ALDP Fructose-bisphosphate aldolase, chloroplastic in Oryza sativa [Q40677]

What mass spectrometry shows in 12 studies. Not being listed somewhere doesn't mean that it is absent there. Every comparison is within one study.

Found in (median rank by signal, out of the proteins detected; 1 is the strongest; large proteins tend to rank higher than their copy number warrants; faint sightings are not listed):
- leaf (Oryza sativa with Magnaporthe oryzae) [rank 3 of 2300 (1 study)]
- seedling [rank 8 of 4200 (1 study)]
- leaf [rank 10 of 4500 (8 studies, middle half 8 to 20)]
- shoot [rank 35 of 4300 (1 study)]
- shoot (Oryza sativa with Rhizoctonia solani) [rank 38 of 4300 (1 study)]
- leaf (Oryza sativa with Schizotetranychus oryzae) [rank 19 of 510 (1 study)]
- anther [rank 650 of 1700 (1 study)]
- seed [rank 1700 of 6000 (1 study)]

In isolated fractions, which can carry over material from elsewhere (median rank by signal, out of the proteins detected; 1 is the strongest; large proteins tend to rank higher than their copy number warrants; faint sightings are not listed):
- shoot, extracellular vesicles [rank 290 of 3900 (1 study)]
- shoot, extracellular vesicles (Oryza sativa with Rhizoctonia solani) [rank 330 of 3300 (1 study)]
- chloroplasts, membranes [rank 120 of 440 (1 study)]

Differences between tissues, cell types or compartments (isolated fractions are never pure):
- seed vs leaf — Oryza sativa — 36-fold lower (n=3)